# KLC1 – Kinesin light chain, Macaca mulatta

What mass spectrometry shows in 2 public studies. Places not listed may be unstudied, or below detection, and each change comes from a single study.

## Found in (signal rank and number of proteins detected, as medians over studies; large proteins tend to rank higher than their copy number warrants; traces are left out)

pituitary gland — #1000 of 7200 (1 study)
dorsolateral prefrontal cortex — #680 of 1100 (1 study)
entorhinal cortex — #840 of 1300 (1 study)